Title: ECM22 (Sterol regulatory element-binding protein ECM22), Saccharomyces cerevisiae

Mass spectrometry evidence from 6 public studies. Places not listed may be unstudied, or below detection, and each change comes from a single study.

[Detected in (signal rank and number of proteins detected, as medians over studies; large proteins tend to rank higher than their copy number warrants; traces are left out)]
cultured cells: #2300 of 4000 (2 studies, 1700 to 2900)

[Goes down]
Zeocin vs untreated, in wild-type cells, in chromatin fraction of alpha-factor G1-arrested Saccharomyces cerevisiae cells: 1.7× (n=3)

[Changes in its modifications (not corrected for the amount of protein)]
S3 phosphorylation (Q05958): rapamycin for 1 h vs untreated, in npr1 deletion cells, in Saccharomyces cerevisiae cells grown in synthetic dextrose complete medium: 1.5× higher (n=3)
S387 phosphorylation (Q05958): nitrogen starvation vs exponential growth, wild type, in Saccharomyces cerevisiae wild-type cells grown in synthetic dextrose complete medium: 2.2× lower (n=6)
S431 phosphorylation (Q05958): nitrogen starvation vs exponential growth, wild type, in Saccharomyces cerevisiae wild-type cells grown in synthetic dextrose complete medium: 3.6× lower (n=6)
S445 phosphorylation (Q05958): starvation vs exponential growth, in Saccharomyces cerevisiae BY4741 cells: 7.7× lower (n=2)
S464 phosphorylation (Q05958): starvation vs exponential growth, in Saccharomyces cerevisiae BY4741 cells: quantified only in Exponential (n=2)